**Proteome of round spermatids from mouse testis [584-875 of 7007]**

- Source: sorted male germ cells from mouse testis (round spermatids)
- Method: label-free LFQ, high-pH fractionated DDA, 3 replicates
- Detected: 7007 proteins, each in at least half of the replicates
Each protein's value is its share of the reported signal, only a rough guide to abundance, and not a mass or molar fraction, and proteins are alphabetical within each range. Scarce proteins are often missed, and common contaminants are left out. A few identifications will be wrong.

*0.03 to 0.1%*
{"Symbol": "Acrbp", "Protein": "Acrosin-binding protein"}
{"Symbol": "Acsl6", "Protein": "Long-chain-fatty-acid--CoA ligase 6"}
{"Symbol": "Actl6a", "Protein": "Actin-like protein 6A"}
{"Symbol": "Adad1", "Protein": "Adenosine deaminase domain-containing protein 1"}
{"Symbol": "Ahsa1", "Protein": "Activator of 90 kDa heat shock protein ATPase homolog 1"}
{"Symbol": "Anp32b", "Protein": "Acidic leucine-rich nuclear phosphoprotein 32 family member B"}
{"Symbol": "Ap1m1", "Protein": "AP-1 complex subunit mu-1"}
{"Symbol": "Atic", "Protein": "Bifunctional purine biosynthesis protein ATIC"}
{"Symbol": "Atp5pb", "Protein": "ATP synthase peripheral stalk subunit b, mitochondrial"}
{"Symbol": "Banf1", "Protein": "Barrier-to-autointegration factor"}
{"Symbol": "Bclaf1", "Protein": "Bcl-2-associated transcription factor 1"}
{"Symbol": "Cfap57", "Protein": "Cilia- and flagella-associated protein 57"}
{"Symbol": "Chd4", "Protein": "Chromodomain-helicase-DNA-binding protein 4"}
{"Symbol": "Cherp", "Protein": "Calcium homeostasis endoplasmic reticulum protein"}
{"Symbol": "Chordc1", "Protein": "Cysteine and histidine-rich domain-containing protein 1"}
{"Symbol": "Copb2", "Protein": "Coatomer subunit beta'"}
{"Symbol": "Copg2", "Protein": "Coatomer subunit gamma-2"}
{"Symbol": "Cops2", "Protein": "COP9 signalosome complex subunit 2"}
{"Symbol": "Dnaaf2", "Protein": "Protein kintoun"}
{"Symbol": "Dnajb11", "Protein": "DnaJ homolog subfamily B member 11"}
{"Symbol": "Dr1", "Protein": "Protein Dr1"}
{"Symbol": "Eif1b", "Protein": "Eukaryotic translation initiation factor 1b"}
{"Symbol": "Eif3g", "Protein": "Eukaryotic translation initiation factor 3 subunit G"}
{"Symbol": "Elob", "Protein": "Elongin-B"}
{"Symbol": "Fam118b", "Protein": "Protein FAM118B"}
{"Symbol": "Fasn", "Protein": "Fatty acid synthase"}
{"Symbol": "Fh", "Protein": "Fumarate hydratase, mitochondrial"}
{"Symbol": "Fkbp3", "Protein": "Peptidyl-prolyl cis-trans isomerase FKBP3"}
{"Symbol": "Fth1", "Protein": "Ferritin heavy chain"}
{"Symbol": "Gars1", "Protein": "Glycine--tRNA ligase"}
{"Symbol": "Hdac1", "Protein": "Histone deacetylase 1"}
{"Symbol": "Hint1", "Protein": "Adenosine 5'-monophosphoramidase HINT1"}
{"Symbol": "Impa1", "Protein": "Inositol monophosphatase 1"}
{"Symbol": "Kif3b", "Protein": "Kinesin-like protein KIF3B"}
{"Symbol": "Lrpap1", "Protein": "Alpha-2-macroglobulin receptor-associated protein"}
{"Symbol": "Mia3", "Protein": "Transport and Golgi organization protein 1 homolog"}
{"Symbol": "Naa15", "Protein": "N-alpha-acetyltransferase 15, NatA auxiliary subunit"}
{"Symbol": "Pc", "Protein": "Pyruvate carboxylase, mitochondrial"}
{"Symbol": "Pdxdc1", "Protein": "Pyridoxal-dependent decarboxylase domain-containing protein 1"}
{"Symbol": "Polr2a", "Protein": "DNA-directed RNA polymerase II subunit RPB1"}
{"Symbol": "Polr2b", "Protein": "DNA-directed RNA polymerase II subunit RPB2"}
{"Symbol": "Ppm1g", "Protein": "Protein phosphatase 1G"}
{"Symbol": "Ppp1r7", "Protein": "Protein phosphatase 1 regulatory subunit 7"}
{"Symbol": "Prkaca", "Protein": "cAMP-dependent protein kinase catalytic subunit alpha"}
{"Symbol": "Prmt1", "Protein": "Protein arginine N-methyltransferase 1"}
{"Symbol": "Prmt5", "Protein": "Protein arginine N-methyltransferase 5"}
{"Symbol": "Prpf6", "Protein": "Pre-mRNA-processing factor 6"}
{"Symbol": "Prps1", "Protein": "Ribose-phosphate pyrophosphokinase 1"}
{"Symbol": "Prrc2a", "Protein": "Protein PRRC2A"}
{"Symbol": "Prxl2a", "Protein": "Peroxiredoxin-like 2A"}
{"Symbol": "Psma2", "Protein": "Proteasome subunit alpha type-2"}
{"Symbol": "Psmb4", "Protein": "Proteasome subunit beta type-4"}
{"Symbol": "Rab18", "Protein": "Ras-related protein Rab-18"}
{"Symbol": "Rab1b", "Protein": "Ras-related protein Rab-1B"}
{"Symbol": "Rpl15", "Protein": "Large ribosomal subunit protein eL15"}
{"Symbol": "Rpl19", "Protein": "Large ribosomal subunit protein eL19"}
{"Symbol": "Rpl35a", "Protein": "Large ribosomal subunit protein eL33"}
{"Symbol": "Rps26", "Protein": "Small ribosomal subunit protein eS26"}
{"Symbol": "Rrbp1", "Protein": "Ribosome-binding protein 1"}
{"Symbol": "Sephs2", "Protein": "Selenide, water dikinase 2"}
{"Symbol": "Sf1", "Protein": "Splicing factor 1"}
{"Symbol": "Sf3a3", "Protein": "Splicing factor 3A subunit 3"}
{"Symbol": "Shmt1", "Protein": "Serine hydroxymethyltransferase, cytosolic"}
{"Symbol": "Snrpb", "Protein": "Small nuclear ribonucleoprotein-associated protein B"}
{"Symbol": "Snx27", "Protein": "Sorting nexin-27"}
{"Symbol": "Sptan1", "Protein": "Spectrin alpha chain, non-erythrocytic 1"}
{"Symbol": "Sptbn1", "Protein": "Spectrin beta chain, non-erythrocytic 1"}
{"Symbol": "Stt3a", "Protein": "Dolichyl-diphosphooligosaccharide--protein glycosyltransferase subunit STT3A"}
{"Symbol": "Stx12", "Protein": "Syntaxin-12"}
{"Symbol": "Tdrkh", "Protein": "Tudor and KH domain-containing protein"}
{"Symbol": "Top1", "Protein": "DNA topoisomerase 1"}
{"Symbol": "Trnt1", "Protein": "CCA tRNA nucleotidyltransferase 1, mitochondrial"}
{"Symbol": "Ubxn1", "Protein": "UBX domain-containing protein 1"}
{"Symbol": "Uggt1", "Protein": "UDP-glucose:glycoprotein glucosyltransferase 1"}
{"Symbol": "Uqcrq", "Protein": "Cytochrome b-c1 complex subunit 8"}
{"Symbol": "Vcpip1", "Protein": "Deubiquitinating protein VCPIP1"}
{"Symbol": "Vps26a", "Protein": "Vacuolar protein sorting-associated protein 26A"}
{"Symbol": "Wnk1", "Protein": "Serine/threonine-protein kinase WNK1"}

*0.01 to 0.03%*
{"Gene name": "Acly", "Protein": "ATP-citrate synthase"}
{"Gene name": "Acss2", "Protein": "Acetyl-coenzyme A synthetase, cytoplasmic"}
{"Gene name": "Actn4", "Protein": "Alpha-actinin-4"}
{"Gene name": "Afg2a", "Protein": "ATPase family gene 2 protein homolog A"}
{"Gene name": "Afg3l2", "Protein": "Mitochondrial inner membrane m-AAA protease component AFG3L2"}
{"Gene name": "Aimp1", "Protein": "Aminoacyl tRNA synthase complex-interacting multifunctional protein 1"}
{"Gene name": "Akr1a1", "Protein": "Aldo-keto reductase family 1 member A1"}
{"Gene name": "Ap1b1", "Protein": "AP-1 complex subunit beta-1"}
{"Gene name": "Ap1g1", "Protein": "AP-1 complex subunit gamma-1"}
{"Gene name": "Ap2a1", "Protein": "AP-2 complex subunit alpha-1"}
{"Gene name": "Asz1", "Protein": "Ankyrin repeat, SAM and basic leucine zipper domain-containing protein 1"}
{"Gene name": "Atox1", "Protein": "Copper transport protein ATOX1"}
{"Gene name": "Atp2b4", "Protein": "Plasma membrane calcium-transporting ATPase 4"}
{"Gene name": "Atp5f1c", "Protein": "ATP synthase F(1) complex subunit gamma, mitochondrial"}
{"Gene name": "Atxn10", "Protein": "Ataxin-10"}
{"Gene name": "Bag6", "Protein": "Large proline-rich protein BAG6"}
{"Gene name": "Cab39", "Protein": "Calcium-binding protein 39"}
{"Gene name": "Capzb", "Protein": "F-actin-capping protein subunit beta"}
{"Gene name": "Cars1", "Protein": "Cysteine--tRNA ligase, cytoplasmic"}
{"Gene name": "Ccdc13", "Protein": "Coiled-coil domain-containing protein 13"}
{"Gene name": "Cct6b", "Protein": "T-complex protein 1 subunit zeta-2"}
{"Gene name": "Cdc37", "Protein": "Hsp90 co-chaperone Cdc37"}
{"Gene name": "Cetn4", "Protein": "Centrin-4"}
{"Gene name": "Cfap300", "Protein": "Cilia- and flagella-associated protein 300"}
{"Gene name": "Cfl2", "Protein": "Cofilin-2"}
{"Gene name": "Chchd6", "Protein": "MICOS complex subunit Mic25"}
{"Gene name": "Cnbp", "Protein": "CCHC-type zinc finger nucleic acid binding protein"}
{"Gene name": "Cnot1", "Protein": "CCR4-NOT transcription complex subunit 1"}
{"Gene name": "Cope", "Protein": "Coatomer subunit epsilon"}
{"Gene name": "Cops6", "Protein": "COP9 signalosome complex subunit 6"}
{"Gene name": "Coro1b", "Protein": "Coronin-1B"}
{"Gene name": "Cpsf1", "Protein": "Cleavage and polyadenylation specificity factor subunit 1"}
{"Gene name": "Csnk1a1", "Protein": "Casein kinase I isoform alpha"}
{"Gene name": "Cstf3", "Protein": "Cleavage stimulation factor subunit 3"}
{"Gene name": "Ctps1", "Protein": "CTP synthase 1"}
{"Gene name": "Cttn", "Protein": "Src substrate cortactin"}
{"Gene name": "Cyb5r3", "Protein": "NADH-cytochrome b5 reductase 3"}
{"Gene name": "Cycs", "Protein": "Cytochrome c, somatic"}
{"Gene name": "Cyrib", "Protein": "CYFIP-related Rac1 interactor B"}
{"Gene name": "Ddx20", "Protein": "Probable ATP-dependent RNA helicase DDX20"}
{"Gene name": "Dnaaf5", "Protein": "Dynein axonemal assembly factor 5"}
{"Gene name": "Dnah12", "Protein": "Dynein axonemal heavy chain 12"}
{"Gene name": "Dnah3", "Protein": "Dynein axonemal heavy chain 3"}
{"Gene name": "Dnajb1", "Protein": "DnaJ homolog subfamily B member 1"}
{"Gene name": "Dnali1", "Protein": "Axonemal dynein light intermediate polypeptide 1"}
{"Gene name": "Dnm1l", "Protein": "Dynamin-1-like protein"}
{"Gene name": "Drc1", "Protein": "Dynein regulatory complex protein 1"}
{"Gene name": "Dtymk", "Protein": "Thymidylate kinase"}
{"Gene name": "Dynlt1", "Protein": "Dynein light chain Tctex-type 1"}
{"Gene name": "Dynlt2", "Protein": "Dynein light chain Tctex-type protein 2"}
{"Gene name": "Ecpas", "Protein": "Proteasome adapter and scaffold protein ECM29"}
{"Gene name": "Eif2s3y", "Protein": "Eukaryotic translation initiation factor 2 subunit 3, Y-linked"}
{"Gene name": "Eif3e", "Protein": "Eukaryotic translation initiation factor 3 subunit E"}
{"Gene name": "Eif3f", "Protein": "Eukaryotic translation initiation factor 3 subunit F"}
{"Gene name": "Eif4e", "Protein": "Eukaryotic translation initiation factor 4E"}
{"Gene name": "Eif4g2", "Protein": "Eukaryotic translation initiation factor 4 gamma 2"}
{"Gene name": "Eif5", "Protein": "Eukaryotic translation initiation factor 5"}
{"Gene name": "Eps15", "Protein": "Epidermal growth factor receptor substrate 15"}
{"Gene name": "Fyco1", "Protein": "FYVE and coiled-coil domain-containing protein 1"}
{"Gene name": "Fyttd1", "Protein": "UAP56-interacting factor"}
{"Gene name": "Galk1", "Protein": "Galactokinase"}
{"Gene name": "Gk2", "Protein": "Glycerol kinase 2"}
{"Gene name": "Golga5", "Protein": "Golgin subfamily A member 5"}
{"Gene name": "Gpi", "Protein": "Glucose-6-phosphate isomerase"}
{"Gene name": "Gps1", "Protein": "COP9 signalosome complex subunit 1"}
{"Gene name": "Gtf2i", "Protein": "General transcription factor II-I"}
{"Gene name": "Hdgf", "Protein": "Hepatoma-derived growth factor"}
{"Gene name": "Hmga1", "Protein": "High mobility group protein HMG-I/HMG-Y"}
{"Gene name": "Hnrnpul2", "Protein": "Heterogeneous nuclear ribonucleoprotein U-like protein 2"}
{"Gene name": "Huwe1", "Protein": "E3 ubiquitin-protein ligase HUWE1"}
{"Gene name": "Iars2", "Protein": "Isoleucine--tRNA ligase, mitochondrial"}
{"Gene name": "Idh1", "Protein": "Isocitrate dehydrogenase [NADP] cytoplasmic"}
{"Gene name": "Idh3a", "Protein": "Isocitrate dehydrogenase [NAD] subunit alpha, mitochondrial"}
{"Gene name": "Ift22", "Protein": "Intraflagellar transport protein 22 homolog"}
{"Gene name": "Ift81", "Protein": "Intraflagellar transport protein 81 homolog"}
{"Gene name": "Ipo4", "Protein": "Importin-4"}
{"Gene name": "Iqgap1", "Protein": "Ras GTPase-activating-like protein IQGAP1"}
{"Gene name": "Kdm3a", "Protein": "Lysine-specific demethylase 3A"}
{"Gene name": "Kif9", "Protein": "Kinesin-like protein KIF9"}
{"Gene name": "Lig1", "Protein": "DNA ligase 1"}
{"Gene name": "Lrrc34", "Protein": "Leucine-rich repeat-containing protein 34"}
{"Gene name": "Lrrc59", "Protein": "Leucine-rich repeat-containing protein 59"}
{"Gene name": "Lsm8", "Protein": "U6 snRNA-associated Sm-like protein LSm8"}
{"Gene name": "Lzic", "Protein": "Protein LZIC"}
{"Gene name": "Macf1", "Protein": "Microtubule-actin cross-linking factor 1, isoforms 1/2/3/4"}
{"Gene name": "Mael", "Protein": "Protein maelstrom homolog"}
{"Gene name": "Magoh/Magohb", "Protein": "Protein mago nashi homolog"}
{"Gene name": "Mapre1", "Protein": "Microtubule-associated protein RP/EB family member 1"}
{"Gene name": "Mcm3", "Protein": "DNA replication licensing factor MCM3"}
{"Gene name": "Mcm5", "Protein": "DNA replication licensing factor MCM5"}
{"Gene name": "Mcm7", "Protein": "DNA replication licensing factor MCM7"}
{"Gene name": "Metap2", "Protein": "Methionine aminopeptidase 2"}
{"Gene name": "Msh2", "Protein": "DNA mismatch repair protein Msh2"}
{"Gene name": "Mtrex", "Protein": "Exosome RNA helicase MTR4"}
{"Gene name": "Mycbp", "Protein": "c-Myc-binding protein"}
{"Gene name": "Naxe", "Protein": "NAD(P)H-hydrate epimerase"}
{"Gene name": "Ncbp1", "Protein": "Nuclear cap-binding protein subunit 1"}
{"Gene name": "Nck1", "Protein": "SH2/SH3 adapter protein Nck1"}
{"Gene name": "Ndufv1", "Protein": "NADH dehydrogenase [ubiquinone] flavoprotein 1, mitochondrial"}
{"Gene name": "Nme2", "Protein": "Nucleoside diphosphate kinase B"}
{"Gene name": "Nmt2", "Protein": "Glycylpeptide N-tetradecanoyltransferase 2"}
{"Gene name": "Nomo1", "Protein": "BOS complex subunit NOMO1"}
{"Gene name": "Npm3", "Protein": "Nucleoplasmin-3"}
{"Gene name": "Nt5c2", "Protein": "Cytosolic purine 5'-nucleotidase"}
{"Gene name": "Nudt16l1", "Protein": "Tudor-interacting repair regulator protein"}
{"Gene name": "Nudt21", "Protein": "Cleavage and polyadenylation specificity factor subunit 5"}
{"Gene name": "Nup54", "Protein": "Nuclear pore complex protein Nup54"}
{"Gene name": "Nup62", "Protein": "Nuclear pore glycoprotein p62"}
{"Gene name": "Nup98", "Protein": "Nuclear pore complex protein Nup98-Nup96"}
{"Gene name": "Nxf1", "Protein": "Nuclear RNA export factor 1"}
{"Gene name": "Nxn", "Protein": "Nucleoredoxin"}
{"Gene name": "Ociad1", "Protein": "OCIA domain-containing protein 1"}
{"Gene name": "Oscp1", "Protein": "Protein OSCP1"}
{"Gene name": "Otub1", "Protein": "Ubiquitin thioesterase OTUB1"}
{"Gene name": "Paip1", "Protein": "Polyadenylate-binding protein-interacting protein 1"}
{"Gene name": "Pcyt1a", "Protein": "Choline-phosphate cytidylyltransferase A"}
{"Gene name": "Pdcl2", "Protein": "Phosducin-like protein 2"}
{"Gene name": "Pfas", "Protein": "Phosphoribosylformylglycinamidine synthase"}
{"Gene name": "Pgam1", "Protein": "Phosphoglycerate mutase 1"}
{"Gene name": "Plrg1", "Protein": "Pleiotropic regulator 1"}
{"Gene name": "Pnn", "Protein": "Pinin"}
{"Gene name": "Ppa2", "Protein": "Inorganic pyrophosphatase 2, mitochondrial"}
{"Gene name": "Ppih", "Protein": "Peptidyl-prolyl cis-trans isomerase H"}
{"Gene name": "Ppp2cb", "Protein": "Serine/threonine-protein phosphatase 2A catalytic subunit beta isoform"}
{"Gene name": "Ppp2r1a", "Protein": "Serine/threonine-protein phosphatase 2A 65 kDa regulatory subunit A alpha isoform"}
{"Gene name": "Prdx6", "Protein": "Peroxiredoxin-6"}
{"Gene name": "Prep", "Protein": "Prolyl endopeptidase"}
{"Gene name": "Prkcsh", "Protein": "Glucosidase 2 subunit beta"}
{"Gene name": "Prmt7", "Protein": "Protein arginine N-methyltransferase 7"}
{"Gene name": "Prpf40a", "Protein": "Pre-mRNA-processing factor 40 homolog A"}
{"Gene name": "Psmb2", "Protein": "Proteasome subunit beta type-2"}
{"Gene name": "Psmb3", "Protein": "Proteasome subunit beta type-3"}
{"Gene name": "Psmd12", "Protein": "26S proteasome non-ATPase regulatory subunit 12"}
{"Gene name": "Psmd4", "Protein": "26S proteasome non-ATPase regulatory subunit 4"}
{"Gene name": "Psmd8", "Protein": "26S proteasome non-ATPase regulatory subunit 8"}
{"Gene name": "Psmg1", "Protein": "Proteasome assembly chaperone 1"}
{"Gene name": "Pwwp3a", "Protein": "PWWP domain-containing DNA repair factor 3A"}
{"Gene name": "Rab14", "Protein": "Ras-related protein Rab-14"}
{"Gene name": "Rad23b", "Protein": "UV excision repair protein RAD23 homolog B"}
{"Gene name": "Rae1", "Protein": "mRNA export factor"}
{"Gene name": "Rbm15", "Protein": "RNA-binding protein 15"}
{"Gene name": "Rbm27", "Protein": "RNA-binding protein 27"}
{"Gene name": "Rbm39", "Protein": "RNA-binding protein 39"}
{"Gene name": "Rexo2", "Protein": "Oligoribonuclease, mitochondrial"}
{"Gene name": "Rif1", "Protein": "Telomere-associated protein RIF1"}
{"Gene name": "Rnps1", "Protein": "RNA-binding protein with serine-rich domain 1"}
{"Gene name": "Rpa1", "Protein": "Replication protein A 70 kDa DNA-binding subunit"}
{"Gene name": "Rpap3", "Protein": "RNA polymerase II-associated protein 3"}
{"Gene name": "Rpl17", "Protein": "Large ribosomal subunit protein uL22"}
{"Gene name": "Rpl24", "Protein": "Large ribosomal subunit protein eL24"}
{"Gene name": "Rpl27a", "Protein": "Large ribosomal subunit protein uL15"}
{"Gene name": "Rpl28", "Protein": "Large ribosomal subunit protein eL28"}
{"Gene name": "Rpl30", "Protein": "Large ribosomal subunit protein eL30"}
{"Gene name": "Rpl31", "Protein": "Large ribosomal subunit protein eL31"}
{"Gene name": "Rpl34", "Protein": "Large ribosomal subunit protein eL34"}
{"Gene name": "Rpl37a", "Protein": "Large ribosomal subunit protein eL43"}
{"Gene name": "Rpl9", "Protein": "Large ribosomal subunit protein uL6"}
{"Gene name": "Rps14", "Protein": "Small ribosomal subunit protein uS11"}
{"Gene name": "Rps17", "Protein": "Small ribosomal subunit protein eS17"}
{"Gene name": "Rps24", "Protein": "Small ribosomal subunit protein eS24"}
{"Gene name": "Rps5", "Protein": "Small ribosomal subunit protein uS7"}
{"Gene name": "Rtn4", "Protein": "Reticulon-4"}
{"Gene name": "Sap18", "Protein": "Histone deacetylase complex subunit SAP18"}
{"Gene name": "Sars1", "Protein": "Serine--tRNA ligase, cytoplasmic"}
{"Gene name": "Sart1", "Protein": "U4/U6.U5 tri-snRNP-associated protein 1"}
{"Gene name": "Sart3", "Protein": "Spliceosome associated factor 3, U4/U6 recycling protein"}
{"Gene name": "Scfd1", "Protein": "Sec1 family domain-containing protein 1"}
{"Gene name": "Sec23a", "Protein": "Protein transport protein Sec23A"}
{"Gene name": "Sec31a", "Protein": "Protein transport protein Sec31A"}
{"Gene name": "Setx", "Protein": "Probable helicase senataxin"}
{"Gene name": "Sf3a2", "Protein": "Splicing factor 3A subunit 2"}
{"Gene name": "Sh3gl3", "Protein": "Endophilin-A3"}
{"Gene name": "Sltm", "Protein": "SAFB-like transcription modulator"}
{"Gene name": "Smarca4", "Protein": "SWI/SNF-related matrix-associated actin-dependent regulator of chromatin subfamily A member 4"}
{"Gene name": "Smarcc1", "Protein": "SWI/SNF complex subunit SMARCC1"}
{"Gene name": "Smc1b", "Protein": "Structural maintenance of chromosomes protein 1B"}
{"Gene name": "Smc3", "Protein": "Structural maintenance of chromosomes protein 3"}
{"Gene name": "Smc4", "Protein": "Structural maintenance of chromosomes protein 4"}
{"Gene name": "Smc5", "Protein": "Structural maintenance of chromosomes protein 5"}
{"Gene name": "Snw1", "Protein": "SNW domain-containing protein 1"}
{"Gene name": "Snx3", "Protein": "Sorting nexin-3"}
{"Gene name": "Spag1", "Protein": "Sperm-associated antigen 1"}
{"Gene name": "Spag16", "Protein": "Sperm-associated antigen 16 protein"}
{"Gene name": "Spcs2", "Protein": "Signal peptidase complex subunit 2"}
{"Gene name": "Srrm1", "Protein": "Serine/arginine repetitive matrix protein 1"}
{"Gene name": "Ssna1", "Protein": "Microtubule nucleation factor SSNA1"}
{"Gene name": "Stk33", "Protein": "Serine/threonine-protein kinase 33"}
{"Gene name": "Tars1", "Protein": "Threonine--tRNA ligase 1, cytoplasmic"}
{"Gene name": "Tbc1d15", "Protein": "TBC1 domain family member 15"}
{"Gene name": "Tbcb", "Protein": "Tubulin-folding cofactor B"}
{"Gene name": "Tbcel", "Protein": "Tubulin-specific chaperone cofactor E-like protein"}
{"Gene name": "Tdrd9", "Protein": "ATP-dependent RNA helicase TDRD9"}
{"Gene name": "Tex101", "Protein": "Testis-expressed protein 101"}
{"Gene name": "Thumpd1", "Protein": "THUMP domain-containing protein 1"}
{"Gene name": "Tmed4", "Protein": "Transmembrane emp24 domain-containing protein 4"}
{"Gene name": "Tmpo", "Protein": "Lamina-associated polypeptide 2, isoforms alpha/zeta"}
{"Gene name": "Tpt1", "Protein": "Translationally-controlled tumor protein"}
{"Gene name": "Ttc12", "Protein": "Tetratricopeptide repeat protein 12"}
{"Gene name": "Ube2k", "Protein": "Ubiquitin-conjugating enzyme E2 K"}
{"Gene name": "Ublcp1", "Protein": "Ubiquitin-like domain-containing CTD phosphatase 1"}
{"Gene name": "Ubr5", "Protein": "E3 ubiquitin-protein ligase UBR5"}
{"Gene name": "Uchl5", "Protein": "Ubiquitin carboxyl-terminal hydrolase isozyme L5"}
{"Gene name": "Ufd1", "Protein": "Ubiquitin recognition factor in ER-associated degradation protein 1"}
{"Gene name": "Ugp2", "Protein": "UTP--glucose-1-phosphate uridylyltransferase"}
{"Gene name": "Usp4", "Protein": "Ubiquitin carboxyl-terminal hydrolase 4"}
{"Gene name": "Wbp11", "Protein": "WW domain-binding protein 11"}
{"Gene name": "Wdr1", "Protein": "WD repeat-containing protein 1"}
{"Gene name": "Wdr12", "Protein": "Ribosome biogenesis protein WDR12"}
{"Gene name": "Wfs1", "Protein": "Wolframin"}
{"Gene name": "Ylpm1", "Protein": "YLP motif-containing protein 1"}
{"Gene name": "Ythdf2", "Protein": "YTH domain-containing family protein 2"}
{"Gene name": "Znf207", "Protein": "BUB3-interacting and GLEBS motif-containing protein ZNF207"}
{"Gene name": "Znf326", "Protein": "DBIRD complex subunit ZNF326"}
{"Gene name": "Zpbp", "Protein": "Zona pellucida-binding protein 1"}